## Mus musculus Tcf25 – Ribosome quality control complex subunit TCF25

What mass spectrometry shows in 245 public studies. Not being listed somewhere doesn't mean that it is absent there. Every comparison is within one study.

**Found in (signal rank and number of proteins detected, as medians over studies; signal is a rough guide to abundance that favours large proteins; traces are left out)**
  immortalized macrophages | rank 1500 of 4900 (1 study)
  activated CD4+ T cells | rank 1500 of 4600 (2 studies, 1500 to 1600)
  MutuDC cells | rank 2000 of 6400 (1 study)
  nucleus accumbens | rank 1800 of 5400 (1 study)
  pancreas | rank 2100 of 7400 (2 studies)
  B16-F10 cells | rank 2300 of 7400 (1 study)
  tenocytes | rank 2100 of 6200 (1 study)
  colon epithelium (Mus musculus with Citrobacter rodentium) | rank 2200 of 6300 (1 study)
  hepatocytes | rank 2300 of 6600 (3 studies, 1200 to 2700)
  MPC3 cells | rank 1500 of 2500 (1 study)
  colon epithelial cells | rank 2600 of 6800 (3 studies, 2300 to 3400)
  fibroblasts | rank 2900 of 7900 (1 study)
  immortalized bone marrow-derived macrophages | rank 2300 of 5100 (3 studies, 2200 to 4000)
  hypothalamus | rank 2600 of 6300 (5 studies, 2400 to 3500)
  small cell lung cancer cells | rank 2500 of 5700 (1 study)
  Neuro-2a cells | rank 2900 of 7200 (2 studies, 2500 to 3200)
  retinal progenitor cells | rank 2400 of 4700 (1 study)
  lymph node T cells | rank 3000 of 7000 (1 study)
  BV-2 cells | rank 2800 of 6200 (3 studies, 2200 to 4500)
  embryonic fibroblasts | rank 2900 of 6400 (16 studies, middle half 2400 to 3700)
  Th2 cells | rank 3000 of 7200 (2 studies, 2600 to 3500)
  cortical neurons | rank 2700 of 5500 (5 studies, 2000 to 4100)
  podocytes | rank 3100 of 7400 (1 study)
  kidney medullary cells | rank 2400 of 4200 (1 study)
  bone marrow inflammatory monocytes | rank 3000 of 6700 (1 study)
  somites | rank 3200 of 7500 (1 study)
  posterior presomitic mesoderm | rank 3200 of 7400 (1 study)
  gonadal adipose tissue | rank 3000 of 6400 (1 study)
  dorsal root ganglion | rank 3300 of 7900 (3 studies, 3000 to 4000)
  NIH-3T3 cells | rank 3000 of 6200 (4 studies, 2600 to 3200)
  MIN6 cells | rank 2800 of 5600 (2 studies, 1500 to 4200)
  forebrain excitatory neurons | rank 2600 of 4700 (1 study)
  spinal cord neural stem cells | rank 2800 of 5400 (1 study)
  spinal cord macrophages | rank 3500 of 8400 (1 study)
  Pfa1 cells | rank 2500 of 4100 (1 study)
  pancreatic islets | rank 3300 of 7200 (4 studies, 2200 to 3900)
  liver | rank 3100 of 6000 (37 studies, middle half 2700 to 3400)
  retina | rank 3300 of 6500 (4 studies, 2300 to 4000)
  kidney | rank 3700 of 8200 (2 studies, 3200 to 4200)
  embryonic stem cells | rank 3100 of 5700 (15 studies, middle half 3000 to 3300)
  anterior presomitic mesoderm | rank 3500 of 7500 (1 study)
  pancreatic cancer organoids | rank 2900 of 5100 (1 study)
  cortical neurons (Mus musculus with West Nile virus) | rank 2900 of 4800 (1 study)
  primary hepatocytes | rank 2900 of 4900 (2 studies, 2800 to 3000)
  microglia | rank 3600 of 7400 (3 studies, 1800 to 4400)
  spermatogonia | rank 3200 of 5900 (2 studies, 2400 to 4000)
  ML-1 cells | rank 3500 of 7000 (1 study)
  submandibular gland | rank 2500 of 3600 (1 study)
  blood progenitor cells | rank 3800 of 8300 (1 study)
  thalamus | rank 4000 of 8800 (1 study)
  activated B cells | rank 3700 of 7800 (2 studies, 3400 to 4000)
  ovary | rank 3800 of 7900 (1 study)
  hippocampus | rank 3700 of 7300 (5 studies, 1900 to 5000)
  mast cells | rank 3500 of 6600 (1 study)
  CLU177 cells | rank 2800 of 4100 (1 study)
  spleen | rank 4100 of 8600 (3 studies, 3900 to 5900)
  Ba/F3 cells | rank 3200 of 5300 (2 studies, 2900 to 3500)
  lung fibroblasts | rank 3700 of 7100 (1 study)
  CD8+ T cells | rank 3800 of 7100 (7 studies, 3200 to 4700)
  neocortex | rank 3200 of 5100 (1 study)
  RAW264.7 cells | rank 3500 of 6200 (1 study)
  proximal colon | rank 3500 of 5900 (1 study)
  ileum | rank 3500 of 6100 (1 study)
  MEF cells | rank 3200 of 5100 (1 study)
  brain | rank 3900 of 7200 (12 studies, middle half 3400 to 4400)
  glomeruli | rank 4500 of 9700 (1 study)
  neuroblastoma tumor | rank 4200 of 8200 (2 studies)
  primary myoblasts | rank 3600 of 6000 (1 study)
  large intestine | rank 4000 of 7300 (1 study)
  heart left ventricle | rank 3300 of 5000 (1 study)
  distal colon | rank 3700 of 6000 (1 study)
  primary neurons | rank 4600 of 9200 (1 study)
  cytotoxic T cells | rank 3900 of 6700 (4 studies, 3100 to 4500)
  IMG microglial cells | rank 4200 of 7700 (2 studies, 3500 to 4900)
  bone marrow | rank 3800 of 6200 (1 study)
  stomach | rank 4100 of 7100 (1 study)
  T cells | rank 4200 of 7400 (1 study)
  subcutaneous white adipose tissue | rank 3900 of 6100 (1 study)
  cultured microglia | rank 4100 of 7000 (1 study)
  adipose tissue | rank 4000 of 6500 (1 study)
  AML cells | rank 3700 of 5600 (1 study)
  NSC-34 cells | rank 4000 of 6300 (1 study)
  E0771 cells | rank 3900 of 6000 (1 study)
  visceral adipose tissue | rank 4700 of 8700 (1 study)
  Hepa 1-6 cells | rank 4500 of 7800 (1 study)
  J774A.1 cells | rank 3900 of 5900 (1 study)
  gastruloids | rank 3800 of 5500 (1 study)
  γδT17 cells | rank 4000 of 6100 (1 study)
  CD4+ T cells | rank 4300 of 7100 (4 studies, 4200 to 4900)
  cerebral cortex | rank 4300 of 7000 (5 studies, 3600 to 5000)
  striatum | rank 4700 of 8300 (2 studies, 4500 to 4900)
  hippocampal neurons | rank 4400 of 7300 (2 studies, 4200 to 4600)
  kidney tubules | rank 4000 of 6100 (2 studies, 3500 to 4600)
  cardiac outflow tract | rank 4200 of 6200 (1 study)
  mini-oocytes | rank 4100 of 6000 (1 study)
  brown adipose tissue | rank 4400 of 7000 (2 studies, 4000 to 4800)
  testis | rank 4700 of 7800 (2 studies, 3700 to 5600)
  bone marrow-derived macrophages | rank 4200 of 6300 (3 studies, 1700 to 5400)
  prefrontal cortex | rank 4300 of 6400 (1 study)
  pluripotent stem cells | rank 4500 of 7000 (1 study)
  colon | rank 5100 of 8800 (3 studies, 5100 to 5200)
  subcutaneous adipose tissue | rank 5100 of 8700 (1 study)
  thymus | rank 4900 of 8000 (1 study)
  muscle stem cells | rank 4600 of 6900 (1 study)
  embryo head | rank 4800 of 7400 (1 study)
  B cells | rank 4700 of 7200 (2 studies, 4600 to 4900)
  cerebellum | rank 4700 of 6900 (3 studies, 3700 to 4800)
  intestinal epithelial cells | rank 4900 of 7300 (1 study)
  lung | rank 5100 of 8000 (4 studies, 4000 to 6400)
  spinal cord stem cell cultures | rank 5100 of 7700 (1 study)
  gonadal white adipocytes | rank 5100 of 7600 (1 study)
  hepatoma cells | rank 5400 of 8600 (1 study)

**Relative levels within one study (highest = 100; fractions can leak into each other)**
  blastocyst 100, morula 66, 8-cell embryo 37, late 1-cell embryo 11
  liver 100, brain 61, gonadal adipose tissue 53, kidney 49, down to stomach 34

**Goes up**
  LPS + IL-4 stimulation vs naive, in primary B cells from mouse lymph nodes, activated in culture: 3.6× (n=3)
  activated vs naive, in primary B cells from mouse lymph nodes: 6.2× (n=3)
  LPS and IL-4 (24 h) vs naive, in CD19+ B cells sorted from lymph nodes of adult C57BL/6 mice: 2.9× (n=3)
  anti-CD40 + IL-4 (40 h) vs naive, in B cells purified from lymph nodes of adult C57BL/6 mice: 3.3× (n=3)
  anti-IgM (40 h) vs naive, in B cells purified from lymph nodes of adult C57BL/6 mice: 3.1× (n=3)
  anti-IgM + anti-CD40 (40 h) vs naive, in B cells purified from lymph nodes of adult C57BL/6 mice: 3.4× (n=3)
  anti-IgM + anti-CD40 + IL-4 (40 h) vs naive, in B cells purified from lymph nodes of adult C57BL/6 mice: 5× (n=3)
  anti-IgM + IL-4 (40 h) vs naive, in B cells purified from lymph nodes of adult C57BL/6 mice: 4.9× (n=3)
  Compound 27 Elovl1 inhibitor (5 days) vs vehicle, in cytoplasmic fraction of bone marrow cells from INR leukemic mice co-cultured with bone marrow endothelial cells: 1.7× (n=3)
  CD3/CD28 activation for 24 h vs non-stimulated, empty vector, in primary CD4+ T cells from mice transduced with an empty vector: 1.8× (n=4)
  CD3/CD28 activation for 48 h vs non-stimulated, empty vector, in primary CD4+ T cells from mice transduced with an empty vector: 2.2× (n=4)
  CD3/CD28 stimulation for 48 h vs not stimulated, Foxk1 knockout, in CD8+ T cells from wild-type mice: 2.7× (n=4)
  DSS colitis day 10 vs healthy, in decellularized extracellular matrix of colon from mice: 1.8× (n=5)
  wild-type C. rodentium-attached cells (6 dpi) vs uninfected, in EpCAM+ colonic epithelial cells sorted from distal colon of C57BL/6 mice: 1.3× (n=3)
  24 h of epiblast-like cell induction vs untreated, in mouse embryonic stem cells (E14TG2a) differentiated towards epiblast-like cells: 2.1× (n=4)
  48 h of epiblast-like cell induction vs untreated, in mouse embryonic stem cells (E14TG2a) differentiated towards epiblast-like cells: 1.6× (n=4)
  Klhl13 and Dusp9 heterozygous deletion vs XX wild type, in female 1.8 XX mouse embryonic stem cells: 1.7× (n=6)
  epiblast-like cells (48 h differentiation) vs naive embryonic stem cells, both wild type, in epiblast-like cells differentiated for 48 h from mouse J1 embryonic stem cells vs naive mouse J1 embryonic stem cells cultured in 2i/LIF: 2.2× (n=3)
  48 h vs 0 h, in mouse embryonic stem cell-derived gastruloids: 2.7× (n=3)
  72 h vs 0 h, in mouse embryonic stem cell-derived gastruloids: 3× (n=3)
  96 h vs 0 h, in mouse embryonic stem cell-derived gastruloids: 2.6× (n=3)
  120 h vs 0 h, in mouse embryonic stem cell-derived gastruloids: 2.2× (n=3)
  Rbm20 P635L knock-in vs wild type, in NP-40 soluble fraction of left ventricles of 14-17 week old mice: 1.4× (n=6)
  Rbm20 R636Q knock-in vs wild type, in NP-40 soluble fraction of left ventricles of 14-17 week old mice: 1.5× (n=6)
  ischemia-reperfusion injury vs sham, both on control diet, in kidney of male mice: 1.6× (n=3)
  hepatocyte-specific Atg7 knockout vs control, in cytoplasmic fraction of livers from 3-month-old C57BL/6 mice: 11×
  hepatocyte Atg7 knockout with p62 S351A vs control, in cytoplasmic fraction of livers from 3-month-old C57BL/6 mice: 4.6×
  Mettl9 knockout vs wild type, in neural stem cells differentiated in culture from mouse E14 embryonic stem cells: 1.9× (n=3)
  IFN-γ and LPS (24 h) vs untreated, in mouse RAW264.7 macrophage cell line: 2.1× (n=3, technical repeats)
  IL-4 (48 h) vs untreated, in mouse RAW264.7 macrophage cell line: 2.6× (n=3, technical repeats)

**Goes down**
  rapamycin vs no rapamycin, both with anti-IgM + anti-CD40 + IL-4, in primary B cells from mouse lymph nodes, activated in culture: 1.7× (n=3)
  MYCi361 vs untreated, both activated, in primary B cells from mouse lymph nodes: 2× (n=3)
  quizartinib (24 h) vs untreated, in mouse Ba/F3 cells expressing FLT3-ITD with the insertion in the juxtamembrane domain: 2× (n=4)
  200 nM halofuginone (5 h) vs untreated, in eIF2α S/S cells, in mouse embryonic fibroblasts with wild-type eIF2α (S/S): 1.5× (n=2)
  200 nM halofuginone (5 h) vs untreated, in eIF2α A/A cells, in mouse embryonic fibroblasts with non-phosphorylatable eIF2α (S51A, A/A): 1.5× (n=2)
  CHIR99021 only (PD0325901 withdrawn) for 3 days vs 2iL, in mouse E14Tg2a embryonic stem cells: 1.9× (n=3)
  Elp3 knockout vs control, both with 50 nM rapamycin, in mouse EPP2 pancreatic cancer cells with doxycycline-induced Cas9: 1.5× (n=5)
  medium from Atg7 knockout adipocytes vs medium from wild type adipocytes, both on high-fat diet, in medium conditioned for 24 h by gonadal white adipose tissue adipocytes from high-fat-diet-fed mice: 1.8× (n=4)
  LPS (6 h) vs untreated, in immortalized mouse macrophages (wild type): 3.5× (n=3)
  LPS (24 h) vs untreated, in immortalized mouse macrophages (wild type): 3.1× (n=3)
  LPS (6 h) vs untreated, in MARCKS knockout cells, in immortalized mouse macrophages with CRISPR MARCKS knockout: 3.8× (n=3)
  LPS (24 h) vs untreated, in MARCKS knockout cells, in immortalized mouse macrophages with CRISPR MARCKS knockout: 4× (n=3)
  liver-specific Lonp1 knockout vs wild type, in liver of mice: 1.5× (n=3)
  p62 T352A knock-in vs p62 wild type, both with hepatocyte Atg7 knockout, in cytoplasmic fraction of livers from 3-month-old C57BL/6 mice: 7.2×
  24 h 2D culture of primary hepatocytes vs whole liver, in primary hepatocytes isolated from liver of adult male C57BL/6NTac mice and 2D-cultured vs liver of adult male C57BL/6NTac mice: 1.6× (n=8)
  zygotene vs leptotene spermatocytes, in sorted male germ cells from mouse testis: 2.9× (n=3)

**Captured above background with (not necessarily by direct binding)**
  UV cross-linked vs non-cross-linked, wild type, in RNA-bound peptides from brain cells of 12-week-old wild-type and R6/2 Huntington's disease model mice: 17× (n=5)
  UV cross-linked vs non-cross-linked, R6/2 model, in RNA-bound peptides from brain cells of 12-week-old wild-type and R6/2 Huntington's disease model mice: quantified only in HD UV (n=5)
  anti-GR pull-down vs IgG pull-down, in wild-type cells, in anti-GR ChIP pull-downs from mouse embryonic fibroblasts: quantified only in wild-type GR (n=3)
  GST-Zfp697 pull-down vs GST alone, in GST pull-downs from nuclear extracts of livers of adult male C57BL/6N mice: quantified only in GST-Zfp697 (n=3)

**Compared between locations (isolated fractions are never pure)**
  kidney vs brain, in Mus musculus: 1.4× lower (n=2)
  kidney vs liver, ZT4, in Mus musculus nuclear extract: 3.4× lower (n=3)
  kidney vs liver, ZT7, in Mus musculus nuclear extract: 2.3× lower (n=3)
  kidney vs liver, ZT10, in Mus musculus nuclear extract: 2.6× lower (n=3)
  lung vs liver, ZT7, in Mus musculus nuclear extract: 4.4× lower (n=3)
  lung vs liver, ZT10, in Mus musculus nuclear extract: 3.3× lower (n=3)
  nucleus vs whole cell input, in mouse neural stem cells: 1.7× lower (n=4)
  nucleus vs cytosol, in mouse neural stem cells: 1.8× lower (n=4)